HSPE1 10 kDa heat shock protein, mitochondrial in Macaca mulatta

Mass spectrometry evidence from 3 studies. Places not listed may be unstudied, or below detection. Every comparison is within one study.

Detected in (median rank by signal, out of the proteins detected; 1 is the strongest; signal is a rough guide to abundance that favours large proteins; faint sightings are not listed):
  primary visual cortex: rank 170 of 1200 (1 study)
  entorhinal cortex: rank 190 of 1300 (1 study)
  dorsolateral prefrontal cortex: rank 230 of 1100 (1 study)
  adrenal gland: rank 1000 of 7100 (1 study)
  kidney: rank 1100 of 5900 (1 study)
  cerebrospinal fluid: rank 480 of 750 (1 study)
  liver: rank 1500 of 4900 (1 study)
  heart: rank 1400 of 3300 (1 study)
  ileocecum: rank 1800 of 5300 (1 study)
  pancreas: rank 1900 of 5300 (1 study)
  duodenum: rank 2100 of 5900 (1 study)
  femoral vein: rank 1600 of 3300 (1 study)
  hypothalamus: rank 2400 of 6100 (1 study)
  hippocampus: rank 2400 of 5800 (1 study)
  spleen: rank 2800 of 6400 (1 study)
  thyroid gland: rank 2700 of 5000 (1 study)
  cecum: rank 3100 of 6500 (1 study)
  superior temporal gyrus: rank 3000 of 6000 (1 study)
  aortic arch: rank 3100 of 4800 (1 study)
  skin of back: rank 3400 of 5300 (1 study)
  supramarginal gyrus: rank 4200 of 6200 (1 study)